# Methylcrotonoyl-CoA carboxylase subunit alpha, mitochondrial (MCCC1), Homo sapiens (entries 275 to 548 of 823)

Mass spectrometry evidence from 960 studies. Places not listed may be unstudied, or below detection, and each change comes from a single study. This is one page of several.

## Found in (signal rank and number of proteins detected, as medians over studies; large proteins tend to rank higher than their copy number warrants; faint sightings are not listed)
• colon; #1900 of 4400 (6 studies, 1300 to 2200)
• NB1 cells; #2600 of 8300 (2 studies, 1800 to 3500)
• pelvis; #2100 of 5400 (1 study)
• TT cells; #2600 of 8100 (1 study)
• ovarian carcinoma; #1900 of 4400 (1 study)
• lung tumor; #2000 of 4700 (5 studies, 1300 to 2100)
• breast tumor; #2000 of 4600 (5 studies, 1400 to 2800)
• air-liquid interface bronchial epithelial cultures (Homo sapiens with Rhinovirus C); #1300 of 1900 (1 study)
• MUTZ-3 cells; #1900 of 4200 (1 study)
• SW48 cells; #1700 of 3400 (1 study)
• iPSC-derived dopaminergic neurons; #2800 of 8800 (1 study)
• skull bone marrow; #1900 of 4300 (1 study)
• AMO-1 cells; #2100 of 5300 (1 study)
• cortical organoids; #2100 of 4800 (3 studies, 1800 to 2300)
• THP-1 macrophages (Homo sapiens with Vaccinia virus); #2500 of 7200 (1 study)
• iPSC-derived cardiac cells; #2400 of 6800 (1 study)
• HSMM-C3 cells; #1900 of 4100 (1 study)
• SK-N-BE(2)-C cells; #2000 of 4700 (1 study)
• colorectal tumor; #2100 of 5100 (4 studies, 1300 to 3500)
• temporal lobe; #1800 of 3800 (1 study)
• SET-2 cells; #2300 of 5900 (1 study)
• mature monocyte-derived dendritic cells (Homo sapiens with human herpesvirus 1); #1800 of 3800 (1 study)
• SCaBER cells; #2200 of 5400 (1 study)
• KURAMOCHI cells; #2100 of 5100 (1 study)
• UT-7 cells; #2300 of 5900 (1 study)
• bone marrow leukemic blasts; #1400 of 2200 (1 study)
• SGBS preadipocytes; #1500 of 2600 (1 study)
• OV231 cells; #2600 of 7200 (1 study)
• mammary xenograft tumor (Homo sapiens with Mus musculus); #2700 of 8100 (1 study)
• WaGa cells (Homo sapiens with Merkel cell polyomavirus); #2000 of 4200 (1 study)
• SW480 and SW620 cells; #1800 of 3700 (1 study)
• EOL-1 cells; #2300 of 5900 (1 study)
• T2 cells; #2100 of 4700 (1 study)
• high-grade glioma; #2100 of 4600 (1 study)
• hepatic stellate cells; #2400 of 6400 (1 study)
• 92-1 cells; #1700 of 2900 (1 study)
• monocyte-derived mature dendritic cells; #1900 of 3900 (1 study)
• Hs 578T cells; #2300 of 5800 (1 study)
• astrocytes; #2300 of 5600 (1 study)
• parietal cortex; #1900 of 3700 (1 study)
• PL-21 cells; #2300 of 5700 (1 study)
• D283 Med cells; #3000 of 9600 (1 study)
• HFFF2 cells; #2500 of 6700 (1 study)
• U-937 cells; #2400 of 6100 (4 studies, 1200 to 2900)
• MDA-MB-231 cells; #2200 of 5000 (24 studies, middle half 2000 to 2700)
• THP-1 macrophages; #2300 of 5200 (6 studies, 1700 to 2700)
• MOLM-13 cells; #2700 of 7600 (2 studies, 1900 to 3500)
• DKFZ-BT66 cells; #2400 of 5700 (1 study)
• dentate gyrus; #2200 of 4900 (1 study)
• T-ALL cells; #2700 of 7500 (1 study)
• muscle-tendon tissue; #1700 of 3000 (1 study)
• PANC-1 and stellate cell co-culture; #1500 of 2200 (1 study)
• RH36 cells; #2100 of 4300 (1 study)
• dorsolateral prefrontal cortex; #1700 of 2800 (1 study)
• 293T cells; #2800 of 7600 (1 study)
• CD4+CCR6+ T cells; #2200 of 5000 (1 study)
• VL-17A cells; #2500 of 6100 (1 study)
• brainstem; #2000 of 4000 (1 study)
• U1 cells (Homo sapiens with Human immunodeficiency virus 1); #2600 of 6400 (1 study)
• myotubes; #2200 of 4800 (1 study)
• monocytes (Homo sapiens with Zika virus); #1700 of 2800 (1 study)
• MKN cells; #1500 of 2200 (1 study)
• SUM159PT cells; #2400 of 5600 (4 studies, 1900 to 3300)
• monocytes; #1800 of 3400 (2 studies, 1600 to 2100)
• astrocytes (Homo sapiens with Human immunodeficiency virus 1 with Severe acute respiratory syndrome coronavirus 2); #2400 of 5600 (1 study)
• monocyte-derived mature dendritic cells (Homo sapiens with Human alphaherpesvirus 2); #2000 of 3900 (1 study)
• 293T cells (Homo sapiens with Severe acute respiratory syndrome coronavirus 2); #2800 of 7600 (1 study)
• EBC-1 cells; #2700 of 7100 (1 study)
• SK-N-BE(2) cells; #2600 of 6600 (2 studies, 2200 to 3000)
• cardiac microtissue; #1900 of 3300 (1 study)
• OCI-AML5 cells; #2500 of 5900 (1 study)
• kidney tubular epithelial cells; #3100 of 9200 (1 study)
• mesangial cells; #2700 of 6800 (1 study)
• astrocytes (Homo sapiens with Severe acute respiratory syndrome coronavirus 2); #2400 of 5600 (1 study)
• jejunal enteroids; #2700 of 6700 (1 study)
• medulloblastoma tumor; #3000 of 8300 (1 study)
• pericytes (Homo sapiens with Severe acute respiratory syndrome coronavirus 2); #2600 of 6500 (1 study)
• LNCaP cells; #2600 of 6400 (4 studies, 1700 to 3900)
• Caco-2 cells (Homo sapiens with Severe acute respiratory syndrome coronavirus 2); #2300 of 5100 (4 studies, 1800 to 2600)
• nasal mucosa; #2100 of 4000 (1 study)
• pelvis bone marrow; #2400 of 5500 (1 study)
• MDA-MB-231-LM2 cells; #2500 of 5600 (1 study)
• organotypic epidermis; #2700 of 6700 (1 study)
• SK-N-BE(2) cells (Homo sapiens with Human alphaherpesvirus 3); #2500 of 5600 (1 study)
• HL-60 cells; #2500 of 5700 (3 studies, 1400 to 2900)
• SK-MEL-239 cells; #2300 of 4700 (1 study)
• 1321N1 cells; #3400 of 11000 (1 study)
• ReN-derived astrocytes; #1600 of 2300 (1 study)
• pericytes (Homo sapiens with Human immunodeficiency virus 1 with Severe acute respiratory syndrome coronavirus 2); #2700 of 6500 (1 study)
• platelets; #2000 of 3800 (2 studies, 1300 to 2800)
• SK-MEL-2 cells; #2700 of 6600 (1 study)
• iPSC-derived neuronal cells; #2900 of 7600 (1 study)
• lymphoma cell lines; #3200 of 9100 (1 study)
• CD8+ CAR-T cells; #2700 of 6400 (1 study)
• Burkitt lymphoma tumor; #2300 of 4900 (1 study)
• A431/CCKBR cells; #2000 of 3500 (1 study)
• sperm; #2400 of 5000 (3 studies, 2300 to 2800)
• neural progenitor cells; #2800 of 7300 (3 studies, 2400 to 4100)
• CD3+ T cells; #1900 of 3100 (1 study)
• luminal progenitor cells; #2600 of 5800 (1 study)
• LX-2 cells; #2900 of 7300 (2 studies, 1800 to 3900)
• cancer-associated fibroblasts; #2700 of 6700 (2 studies, 2700 to 2800)
• skin; #2200 of 4200 (6 studies, 1200 to 3300)
• SaOS-2 cells; #2800 of 7000 (1 study)
• monocyte-derived mature dendritic cells (Homo sapiens with Human alphaherpesvirus 1); #2100 of 3900 (1 study)
• PC-3 cells; #2800 of 7200 (6 studies, 650 to 3600)
• mature monocyte-derived dendritic cells; #2100 of 3800 (1 study)
• induced neurons; #3100 of 8700 (2 studies, 2700 to 3600)
• skin organoid epidermis; #2800 of 7100 (1 study)
• olfactory mucosa; #2000 of 3300 (1 study)
• vertebra; #2600 of 5700 (1 study)
• MDA-MB-468 cells; #2800 of 6700 (3 studies, 2800 to 3900)
• keratinocytes; #2200 of 4100 (4 studies, 1300 to 2800)
• OCI-AML3 cells; #2300 of 4300 (3 studies, 1200 to 2700)
• VCaP cells; #2700 of 6300 (2 studies, 2000 to 3400)
• sensorimotor cortex; #2000 of 3200 (1 study)
• mitral valve; #1900 of 3000 (1 study)
• middle temporal gyrus; #2000 of 3200 (1 study)
• hESC-derived organoids; #2900 of 7200 (1 study)
• dermal microvascular endothelial cells; #2800 of 6700 (2 studies, 2200 to 3500)
• SH-SY5Y cells; #3000 of 7500 (11 studies, middle half 2700 to 3500)
• RKO cells; #2700 of 5900 (7 studies, 1000 to 4100)
• DAOY cells; #2700 of 5900 (2 studies, 2400 to 3000)
• LOUCY cells; #2100 of 3600 (1 study)
• CD8+ T cells; #1900 of 2900 (1 study)
• CHLA-266 cells; #1800 of 2700 (1 study)
• macrophages; #2200 of 3900 (1 study)
• double-positive cells; #2700 of 5800 (1 study)
• pancreatic duct-like organoids; #2500 of 5200 (2 studies, 2400 to 2600)
• CD8+ T cell clones; #1900 of 2800 (1 study)
• A549 cells (Homo sapiens with Human adenovirus C serotype 5); #2600 of 5600 (1 study)
• intermediate monocytes; #2300 of 4100 (1 study)
• skin-derived mast cells; #2300 of 4100 (1 study)
• mature monocyte-derived dendritic cells (Homo sapiens with human herpesvirus 2); #2200 of 3800 (1 study)
• UM-UC-3 cells; #2500 of 5200 (1 study)
• UPMD2 cells; #2000 of 3200 (1 study)
• PEER cells; #2100 of 3400 (1 study)
• coronary artery smooth muscle cells; #2300 of 4000 (1 study)
• KBM-7 cells; #3100 of 7500 (1 study)
• Purkinje cells; #2100 of 3400 (1 study)
• cerebral organoids; #3000 of 6800 (5 studies, 1400 to 4000)
• osteoblasts; #3000 of 7100 (1 study)
• A549-hACE2 cells; #3000 of 6700 (1 study)
• tonsil; #2500 of 5000 (1 study)
• Capan-2 cells; #2500 of 4900 (1 study)
• adipose tissue mast cells; #2000 of 3000 (1 study)
• neurons; #2700 of 5800 (1 study)
• skull; #2400 of 4200 (2 studies, 2200 to 2500)
• T24 cells; #2800 of 5700 (3 studies, 2000 to 3200)
• MV4-11 cells; #3000 of 6700 (5 studies, 620 to 3100)
• cerebellum; #2200 of 3700 (4 studies, 1500 to 2400)
• iPSC-derived neurons; #3000 of 6800 (6 studies, 2100 to 3500)
• HT-1080 cells; #3300 of 8200 (3 studies, 2200 to 3400)
• iPSC-derived endothelial cells; #3000 of 6700 (1 study)
• SW1990 cells; #3100 of 7000 (1 study)
• CCRF-CEM cells; #2200 of 3600 (1 study)
• THP-1 cells (Homo sapiens with Mycobacterium marinum); #2000 of 3100 (1 study)
• U-87 MG cells; #3200 of 7400 (3 studies, 1800 to 3200)
• meninges; #2100 of 3100 (1 study)
• K562 cells; #2900 of 6200 (20 studies, middle half 2500 to 3500)
• Panc-1 cells; #2900 of 6200 (6 studies, 1400 to 3300)
• T cells; #2600 of 4800 (4 studies, 1900 to 3100)
• HEK293A cells; #2500 of 4400 (1 study)
• synovial fibroblasts; #2900 of 6000 (1 study)
• HMy2.C1R cells; #3300 of 7700 (1 study)
• A549-hACE2 cells (Homo sapiens with Severe acute respiratory syndrome coronavirus 2); #3100 of 6700 (1 study)
• tumor pericytes; #2800 of 5600 (1 study)
• U2OS cells; #3100 of 6700 (10 studies, middle half 2700 to 4100)
• HFF-1 cells (Homo sapiens with Human betaherpesvirus 5); #2700 of 5100 (1 study)
• umbilical vein endothelial cells; #2800 of 5500 (4 studies, 2000 to 3800)
• OPM-2 cells; #3400 of 8100 (1 study)
• MFM223 and MDA-MB-231 cells; #3200 of 6900 (1 study)
• meibomian gland carcinoma cells; #2300 of 3800 (1 study)
• MKL-1 cells (Homo sapiens with Merkel cell polyomavirus); #2400 of 3900 (1 study)
• iPSC-derived astrocytes (Homo sapiens with JC polyomavirus); #3300 of 7600 (1 study)
• SK-N-SH cells; #2200 of 3300 (1 study)
• regulatory T cells; #2100 of 3100 (1 study)
• JHOC-5 cells; #3200 of 6900 (2 studies, 3100 to 3300)
• renal proximal tubular epithelial cells; #3400 of 7500 (1 study)
• skin fibroblasts; #2500 of 4100 (5 studies, 1800 to 3500)
• KARPAS-45 cells; #2200 of 3400 (1 study)
• KCNR cells; #3600 of 8700 (1 study)
• A2780 cells; #3400 of 7600 (2 studies, 2900 to 3900)
• SNU-C5 cells (Homo sapiens with Escherichia coli); #3700 of 9100 (1 study)
• frontal cortex; #2400 of 3900 (4 studies, 2200 to 4000)
• DKFZ-BT40 cells; #2900 of 5600 (1 study)
• osteosarcoma cells; #3300 of 7100 (1 study)
• stem cell-derived islets; #2700 of 4700 (1 study)
• fibroblasts; #3300 of 7200 (2 studies, 2900 to 3700)
• rectal cancer; #2500 of 4000 (1 study)
• H1299 cells; #3400 of 7500 (2 studies, 1500 to 5200)
• prostate cancer organoids; #3300 of 7100 (1 study)
• pancreatic cancer cells; #3100 of 6300 (3 studies, 540 to 3600)
• bone marrow mesenchymal stem cells; #3300 of 7100 (1 study)
• bone marrow mesenchymal stromal cells; #2700 of 4800 (2 studies, 2400 to 3100)
• CaOV3 cells; #2800 of 5000 (1 study)
• NLF cells; #2400 of 3600 (1 study)
• BxPC-3 cells; #2300 of 3400 (2 studies)
• giant cell tumor of bone cells; #3300 of 7000 (1 study)
• melanoma; #3400 of 7400 (2 studies, 3100 to 3700)
• ACHN cells; #2300 of 3400 (1 study)
• HLE-B3 cells; #2700 of 4600 (1 study)
• SNU-C5 cells; #3500 of 8000 (1 study)
• dermal fibroblasts; #3100 of 6200 (4 studies, 1600 to 3700)
• kidney organoids; #2600 of 4200 (1 study)
• A375R cells; #3000 of 5600 (1 study)
• 1BR3-hTERT cells; #3400 of 7400 (1 study)
• iPSC-derived podocytes; #2300 of 3400 (1 study)
• NIH:OVCAR-3 cells; #2800 of 4900 (1 study)
• 143B cells; #2700 of 4500 (1 study)
• QBI-293 cells; #3400 of 7000 (1 study)
• NBL-S cells; #2500 of 3900 (1 study)
• SKM-1 cells; #3200 of 6000 (1 study)
• H460 cells; #3300 of 6500 (1 study)
• renal proximal tubular epithelial cells (Homo sapiens with BK polyomavirus); #3500 of 7500 (1 study)
• urothelial cells; #3500 of 7500 (1 study)
• HEK293 cells; #3500 of 7100 (29 studies, middle half 2700 to 4200)
• iPSC-derived cortical neurons; #3100 of 5500 (2 studies, 1900 to 4200)
• limbal epithelial stem cells; #2700 of 4100 (1 study)
• blood neutrophils; #2800 of 4700 (2 studies, 2800 to 2900)
• LM3 cells; #3000 of 5300 (1 study)
• Mono-Mac-6 cells; #3200 of 6000 (1 study)
• Panc 10.05 cells; #3100 of 5500 (1 study)
• stem cell-derived cerebral organoids; #3100 of 5600 (1 study)
• Ewing sarcoma cells; #3600 of 7300 (1 study)
• pancreatic stellate cells; #2700 of 4200 (1 study)
• lentoid bodies; #3900 of 8700 (1 study)
• urothelial cells (Homo sapiens with BK polyomavirus); #3700 of 7500 (1 study)
• BLM cells; #3700 of 7700 (1 study)
• iPSC-derived midbrain dopaminergic neurons; #3500 of 6800 (2 studies, 3400 to 3600)
• OV81.2 cells; #3600 of 7200 (1 study)
• SNU-387 cells; #3400 of 6300 (2 studies, 2900 to 3900)
• ARPE-19 cells; #3900 of 8300 (1 study)
• A549 cells; #3600 of 6900 (18 studies, middle half 2900 to 4000)
• HEK293 Flp-In cells; #3900 of 8400 (1 study)
• Mast97 cells; #4000 of 8700 (1 study)
• RD cells; #3800 of 7700 (2 studies, 3300 to 4300)
• endothelial colony forming cells; #3900 of 8300 (1 study)
• testis; #3300 of 5700 (1 study)
• HEK293T cells; #3600 of 7100 (19 studies, middle half 3000 to 4400)
• gingival fibroblasts (Homo sapiens with Human alphaherpesvirus 1); #3100 of 5200 (1 study)
• A-498 cells; #3800 of 7400 (1 study)
• endothelial cells; #2900 of 4300 (1 study)
• HUVEC; #4000 of 8500 (3 studies, 3000 to 5200)
• AsPC-1 cells; #3600 of 6700 (1 study)
• embryonic stem cells; #4000 of 8100 (4 studies, 2900 to 4300)
• HMC3 cells; #4000 of 8100 (2 studies, 3000 to 4900)
• iPSC-derived myoblasts; #3300 of 5700 (1 study)
• foreskin fibroblasts; #4200 of 9000 (1 study)
• HFF-1 cells; #3700 of 7200 (2 studies, 3200 to 4300)
• Jurkat cells; #3700 of 7100 (10 studies, middle half 3400 to 4100)
• head and neck squamous cell carcinoma tumor; #4300 of 9200 (1 study)
• MM6 cells; #3400 of 5900 (1 study)
• MAST109 cells; #4200 of 8700 (1 study)
• PNT1A cells; #3300 of 5300 (1 study)
• SW620 cells; #3700 of 6800 (3 studies, 2400 to 4100)
• telencephalic organoids; #3500 of 5900 (1 study)
• dermal lymphatic endothelial cells; #3100 of 4600 (1 study)
• DLD-1 cells; #4000 of 7800 (4 studies, 3000 to 4300)
• dental pulp stem cells; #3000 of 4400 (1 study)
• HBEC3-KT cells; #3100 of 4600 (1 study)
• liver sinusoidal endothelial cells; #3800 of 6800 (1 study)
• iPSC-derived cardioids; #3100 of 4600 (1 study)
• RCC4 cells; #3700 of 6300 (1 study)
• SK-N-SH cells (Homo sapiens with Severe acute respiratory syndrome coronavirus 2); #3100 of 4600 (1 study)
• WM239A cells; #3900 of 7200 (1 study)
• brain microvascular endothelial cells; #3400 of 5300 (3 studies, 3000 to 4500)
• BT40 cells; #3200 of 4600 (1 study)
• A673 cells; #3700 of 6300 (1 study)
• LM2 cells; #4000 of 7400 (1 study)
• NCI-H292 cells; #3600 of 6000 (1 study)
• HCT116 cells; #4000 of 7200 (11 studies, middle half 3600 to 4600)
• AGS cells; #3400 of 5300 (3 studies, 3200 to 3500)
• COR-L24 cells; #4400 of 8500 (1 study)